== Mus musculus Spink2 Serine protease inhibitor Kazal-type 2 ==

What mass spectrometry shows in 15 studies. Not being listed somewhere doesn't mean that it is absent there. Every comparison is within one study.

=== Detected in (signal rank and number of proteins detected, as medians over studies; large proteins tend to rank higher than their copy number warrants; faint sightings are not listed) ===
- sperm — no. 120 of 4200 (3 studies, 34 to 680)
- round spermatids — no. 540 of 6100 (2 studies, 53 to 1000)
- testis — no. 1500 of 4800 (6 studies, 200 to 3300)
- epididymal white adipose tissue — no. 3300 of 4800 (1 study)

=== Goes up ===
- cultured primary mouse mast cells; IL-4 vs untreated: quantified only in IL-4 (n=4)
- cultured primary mouse mast cells; IgE and IL-4 vs untreated: quantified only in IgE + IL-4 (n=4)
- cultured primary mouse mast cells; IL-4 and IL-33 vs untreated: quantified only in IL-4 + IL-33 (n=4)
- cultured primary mouse mast cells; IgE, IL-4 and IL-33 vs untreated: quantified only in IgE + IL-4 + IL-33 (n=4)
- sorted male germ cells from mouse testis; round spermatids vs late diplotene spermatocytes: 2x (n=3)
- sorted male germ cells from mouse testis; zygotene vs leptotene spermatocytes: quantified only in Zygotene (n=3)
- sorted male germ cells from mouse testis; early pachytene vs zygotene spermatocytes: 2.4x (n=3)

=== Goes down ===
- sperm from the cauda epididymis of 8-week-old male mice; Tmem232 knockout vs wild type: 2.3x (n=3)
- testes of adult mice; Mov10l1 conditional knockout vs littermate control: 6.1x (n=5)
- testis of six-week-old male C57 mice; NHWD870 (4 mg/kg, 3 weeks) vs untreated: 1.9x (n=3)